**Palmitoyltransferase ZDHHC22 (ZDHHC22), Homo sapiens**

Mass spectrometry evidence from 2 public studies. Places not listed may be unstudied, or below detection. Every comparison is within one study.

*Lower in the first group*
induced hepatocytes vs iPSCs, both control [induced hepatocytes differentiated from human iPSCs in culture vs human induced pluripotent stem cells]: quantified only in iPSC control (n=5)
day 2 vs day 0 of neuronal differentiation [H9 human embryonic stem cells differentiating into induced neurons by NGN2 induction]: 1.6-fold (n=2)
day 4 vs day 0 of neuronal differentiation [H9 human embryonic stem cells differentiating into induced neurons by NGN2 induction]: 2.5-fold (n=2)
day 6 vs day 0 of neuronal differentiation [H9 human embryonic stem cells differentiating into induced neurons by NGN2 induction]: 1.9-fold (n=2)
day 8 vs day 0 of neuronal differentiation [H9 human embryonic stem cells differentiating into induced neurons by NGN2 induction]: 1.7-fold (n=2); this study has 2 more such comparisons